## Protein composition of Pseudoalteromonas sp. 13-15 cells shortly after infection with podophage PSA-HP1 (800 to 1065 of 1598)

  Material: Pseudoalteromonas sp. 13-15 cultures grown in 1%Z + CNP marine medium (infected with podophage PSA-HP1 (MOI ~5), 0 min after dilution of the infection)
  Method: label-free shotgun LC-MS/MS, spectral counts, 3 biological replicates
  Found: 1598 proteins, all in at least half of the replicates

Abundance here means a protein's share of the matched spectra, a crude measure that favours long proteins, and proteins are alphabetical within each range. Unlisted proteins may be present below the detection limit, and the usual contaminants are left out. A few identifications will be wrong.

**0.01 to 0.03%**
gene_or_accession	protein_name
ATS72_00010	prolipoprotein diacylglyceryl transferase
ATS72_00025	SPOR domain-containing protein
ATS72_00035	hypothetical protein
ATS72_00045	flagellar biosynthesis protein FlgO
ATS72_00065	exopolyphosphatase
ATS72_00075	glutathione peroxidase
ATS72_00220	aminotransferase DegT
ATS72_00235	N-acetylneuraminate synthase
ATS72_00245	SAM-dependent methyltransferase
ATS72_00350	flagellar biosynthetic protein FliP
ATS72_00385	RNA polymerase sigma factor FliA
ATS72_00395	protein phosphatase
ATS72_00435	hypothetical protein
ATS72_00525	type IV pilus modification protein PilV
ATS72_00555	pilus assembly protein
ATS72_00815	peptidase M16
ATS72_00950	ribosome-binding factor A
ATS72_00970	lipoprotein NlpI
ATS72_01080	hypothetical protein
ATS72_01095	ATP-dependent protease
ATS72_01250	glutamyl-tRNA reductase
ATS72_01265	metal-dependent phosphohydrolase
ATS72_01350	hypothetical protein
ATS72_01390	response regulator
ATS72_01535	TonB-dependent receptor
ATS72_01540	TonB-dependent receptor
ATS72_01580	PAS domain-containing sensor histidine kinase
ATS72_01660	glutaredoxin family protein
ATS72_01765	cation transporter
ATS72_01780	efflux transporter periplasmic adaptor subunit
ATS72_01800	electron transport complex subunit RsxG
ATS72_01880	isoprenylcysteine carboxyl methyltransferase
ATS72_01950	hypothetical protein
ATS72_01965	arsenate reductase (glutaredoxin)
ATS72_02020	ATP-dependent RNA helicase HrpA
ATS72_02035	23S rRNA methyltransferase
ATS72_02190	cold-shock protein
ATS72_02330	PrkA family serine protein kinase
ATS72_02380	glutamate synthase small subunit
ATS72_02480	rhombotarget lipoprotein
ATS72_02600	putative methylaconitate Delta-isomerase PrpF
ATS72_02990	thioredoxin-disulfide reductase
ATS72_03195	BAX inhibitor protein
ATS72_03235	Na+/H+ antiporter NhaC
ATS72_03415	flavodoxin
ATS72_03435	replication initiation regulator SeqA
ATS72_03465	DUF805 domain-containing protein
ATS72_03495	UDP-2,3-diacylglucosamine hydrolase
ATS72_03555	ABC transporter permease
ATS72_03565	hypothetical protein
ATS72_03575	biotin synthase BioB
ATS72_03875	beta-hydroxydecanoyl-ACP dehydratase
ATS72_03970	3-oxoacyl-ACP reductase
ATS72_03975	3-hydroxyisobutyrate dehydrogenase
ATS72_04010	isovaleryl-CoA dehydrogenase
ATS72_04025	3-methylcrotonyl-CoA carboxylase
ATS72_04100	RNA helicase
ATS72_04140	cytidylate kinase
ATS72_04145	3-phosphoshikimate 1-carboxyvinyltransferase
ATS72_04235	NADPH-dependent 2,4-dienoyl-CoA reductase
ATS72_04265	sensor histidine kinase
ATS72_04575	YciK family oxidoreductase
ATS72_04625	phosphate acetyltransferase
ATS72_04850	sodium-dependent transporter
ATS72_05105	tryptophan halogenase
ATS72_05170	glutathione peroxidase
ATS72_05205	hypothetical protein
ATS72_05260	dTMP kinase
ATS72_05275	beta-ketoacyl-[acyl-carrier-protein] synthase II
ATS72_05280	acyl carrier protein
ATS72_05295	phosphate acyltransferase
ATS72_05300	50S ribosomal protein L32
ATS72_05320	23S rRNA pseudouridine(955/2504/2580) synthase
ATS72_05435	hypothetical protein
ATS72_05460	cbb3-type cytochrome C oxidase subunit 3
ATS72_05475	copper-translocating P-type ATPase
ATS72_05575	diguanylate cyclase
ATS72_05795	hypothetical protein
ATS72_05890	cysteine synthase A
ATS72_05905	putative porin
ATS72_05915	ABC transporter
ATS72_05970	hypothetical protein
ATS72_06080	TIGR03503 family protein
ATS72_06135	N-acetyltransferase
ATS72_06165	peptidyl-prolyl cis-trans isomerase
ATS72_06325	MFS transporter
ATS72_06470	molecular chaperone
ATS72_06520	type I methionyl aminopeptidase
ATS72_06550	methionine gamma-lyase
ATS72_06565	phage shock protein C
ATS72_06585	ABC transporter substrate-binding protein
ATS72_06675	cysteine--tRNA ligase
ATS72_06785	triose-phosphate isomerase
ATS72_06805	23S rRNA (uridine(2552)-2'-O)-methyltransferase
ATS72_06810	RNA-binding protein
ATS72_06845	sensor histidine kinase
ATS72_06865	potassium transporter Kef
ATS72_06995	hypothetical protein
ATS72_07025	sodium:proline symporter
ATS72_07030	EAL domain-containing protein
ATS72_07045	cytochrome C biogenesis protein CcmH
ATS72_07050	thiol:disulfide interchange protein
ATS72_07055	c-type cytochrome biogenesis protein CcmF
ATS72_07105	TyrR family transcriptional regulator
ATS72_07130	UDP-forming cellulose synthase catalytic subunit
ATS72_07150	MFS transporter
ATS72_07220	hypothetical protein
ATS72_07230	mechanosensitive ion channel protein
ATS72_07385	S9 family peptidase
ATS72_07670	inorganic triphosphatase
ATS72_07680	Mg2+ and Co2+ transporter CorB
ATS72_07700	phosphodiesterase
ATS72_07705	general secretion pathway protein GspB
ATS72_07710	AAA family ATPase
ATS72_07870	ABC transporter
ATS72_07975	ADP-heptose--LPS heptosyltransferase I
ATS72_08095	flagellar motor protein MotB
ATS72_08105	exodeoxyribonuclease VII small subunit
ATS72_08115	1-deoxy-D-xylulose-5-phosphate synthase
ATS72_08200	recombination-associated protein RdgC
ATS72_08205	histidine kinase
ATS72_08270	response regulator
ATS72_08355	ligand-gated channel protein
ATS72_08435	LPS export ABC transporter permease LptF
ATS72_08565	2-octaprenyl-6-methoxyphenyl hydroxylase
ATS72_08590	efflux transporter periplasmic adaptor subunit
ATS72_08645	tRNA (guanosine(46)-N7)-methyltransferase TrmB
ATS72_08650	16S rRNA methyltransferase
ATS72_08715	oxaloacetate decarboxylase
ATS72_08735	carbon storage regulator
ATS72_08765	energy transducer TonB
ATS72_08955	hypothetical protein
ATS72_09020	1-acyl-sn-glycerol-3-phosphate acyltransferase
ATS72_09070	hypothetical protein
ATS72_09125	pyrroline-5-carboxylate reductase
ATS72_09225	hybrid sensor histidine kinase/response regulator
ATS72_09235	RNA polymerase-binding ATPase
ATS72_09250	molecular chaperone DjlA
ATS72_09370	
ATS72_09405	ABC transporter
ATS72_09445	regulatory signaling modulator protein AmpE
ATS72_09650	diguanylate phosphodiesterase
ATS72_09730	hypothetical protein
ATS72_09795	anion permease
ATS72_09845	cation transporter
ATS72_09885	23S rRNA (adenine(2030)-N(6))-methyltransferase RlmJ
ATS72_10055	acetyl-CoA carboxylase biotin carboxyl carrier protein subunit
ATS72_10075	F exclusion suppressor
ATS72_10100	hypothetical protein
ATS72_10275	succinylglutamate-semialdehyde dehydrogenase
ATS72_10355	GntR family transcriptional regulator
ATS72_10660	acyl-CoA thioesterase II
ATS72_10735	ADP compounds hydrolase NudE
ATS72_11035	GTP cyclohydrolase I FolE
ATS72_11140	hypothetical protein
ATS72_11175	hypothetical protein
ATS72_11180	hypothetical protein
ATS72_11425	F0F1 ATP synthase subunit A
ATS72_11545	lytic transglycosylase
ATS72_11610	DNA processing protein DprA
ATS72_11625	L-threonylcarbamoyladenylate synthase type 1 TsaC
ATS72_11695	hypothetical protein
ATS72_11720	hypothetical protein
ATS72_11830	DNA starvation/stationary phase protection protein
ATS72_11870	hypothetical protein
ATS72_11885	transglutaminase
ATS72_11925	hypothetical protein
ATS72_11965	hypothetical protein
ATS72_12080	ABC transporter ATP-binding protein
ATS72_12095	hypothetical protein
ATS72_12215	repressor LexA
ATS72_12380	two-component sensor histidine kinase
ATS72_12425	transporter
ATS72_12680	phosphoenolpyruvate carboxykinase (ATP)
ATS72_12785	disulfide bond formation protein
ATS72_12860	hypothetical protein
ATS72_12890	ribonuclease PH
ATS72_12990	DNA helicase Rep
ATS72_12995	diguanylate cyclase
ATS72_13035	GTPase-activating protein
ATS72_13050	hypothetical protein
ATS72_13055	metalloprotease PmbA
ATS72_13110	GGDEF domain-containing protein
ATS72_13155	SPOR domain-containing protein
ATS72_13175	transcriptional regulator
ATS72_13260	tryptophan--tRNA ligase
ATS72_13310	MSHA biogenesis protein MshA
ATS72_13325	rod shape-determining protein MreC
ATS72_13390	Fe-S cluster assembly transcriptional regulator IscR
ATS72_13430	phosphohydrolase
ATS72_13525	hypothetical protein
ATS72_13530	hypothetical protein
ATS72_13535	UDP-glucose 4-epimerase
ATS72_13680	methionine ABC transporter ATP-binding protein
ATS72_13690	phosphoribosylaminoimidazolesuccinocarboxamide synthase
ATS72_13770	hypothetical protein
ATS72_13850	ribosome biogenesis GTPase RsgA
ATS72_13925	hypothetical protein
ATS72_13970	ribosomal subunit interface protein
ATS72_13990	LPS export ABC transporter periplasmic protein LptC
ATS72_14010	phospholipid ABC transporter ATP-binding protein MlaF
ATS72_14015	ABC transporter permease
ATS72_14115	penicillin-binding protein activator
ATS72_14145	diguanylate phosphodiesterase
ATS72_14175	division/cell wall cluster transcriptional repressor MraZ
ATS72_14190	peptidoglycan glycosyltransferase FtsI
ATS72_14220	undecaprenyldiphospho-muramoylpentapeptide beta-N-acetylglucosaminyltransferase
ATS72_14330	chemotaxis protein
ATS72_14405	chromosome segregation protein SMC
ATS72_14545	hypothetical protein
ATS72_14705	GGDEF domain-containing protein
ATS72_14735	inosine-5-monophosphate dehydrogenase
ATS72_14995	glutaredoxin
ATS72_15100	peptide chain release factor 3
ATS72_15105	arginine--tRNA ligase
ATS72_15130	PilZ domain-containing protein
ATS72_15165	methionine adenosyltransferase
ATS72_15180	ribosomal subunit interface protein
ATS72_15220	cell division protein FtsB
ATS72_15235	tRNA pseudouridine(13) synthase TruD
ATS72_15300	aminobenzoyl-glutamate transporter
ATS72_15380	mechanosensitive ion channel protein MscS
ATS72_15410	hypothetical protein
ATS72_15440	RNA polymerase sigma factor RpoE
ATS72_15450	anti-sigma E factor
ATS72_15470	ribonuclease III
ATS72_15500	GTP pyrophosphokinase
ATS72_15545	aldehyde dehydrogenase
ATS72_15635	uracil phosphoribosyltransferase
ATS72_15770	hypothetical protein
ATS72_15810	DUF1338 domain-containing protein
ATS72_15845	1,4-alpha-glucan branching protein
ATS72_15855	1,4-alpha-glucan branching enzyme
ATS72_16035	hypothetical protein
ATS72_16080	LOG family protein
ATS72_16140	1-(5-phosphoribosyl)-5-((5- phosphoribosylamino)methylideneamino)imidazole-4- carboxamide isomerase
ATS72_16150	bifunctional imidazole glycerol-phosphate dehydratase/histidinol phosphatase
ATS72_16165	ATP phosphoribosyltransferase
ATS72_16200	alkaline phosphatase
ATS72_16220	cell division topological specificity factor MinE
ATS72_16245	transcriptional regulator
ATS72_16495	3-deoxy-7-phosphoheptulonate synthase
ATS72_16505	replication protein A
ATS72_16525	DNA polymerase V
ATS72_16855	diguanylate cyclase
ATS72_17000	hypothetical protein
ATS72_17005	hypothetical protein
ATS72_17090	alkaline phosphatase family protein
ATS72_17185	LacI family transcriptional regulator
ATS72_17200	beta-N-acetylhexosaminidase
ATS72_17420	histidine--tRNA ligase
ATS72_17430	transcriptional regulator
ATS72_17605	mechanosensitive ion channel protein
ATS72_17900	LacI family transcriptional regulator
ATS72_18140	peroxiredoxin
ATS72_18175	activity regulator of membrane protease YbbK
ATS72_18425	bacterioferritin
ATS72_18430	bacterioferritin
ATS72_18650	hypothetical protein
ATS72_18675	homogentisate 1,2-dioxygenase
ATS72_18710	peptidylprolyl isomerase
ATS72_18715	hypothetical protein
gi|113580	SERUM ALBUMIN PRECURSOR. (sp
HP1_6frm_30482:31162_rev	
HP1_6frm_40201:41055_rev	
HP1_6frm_42078:42425_rev	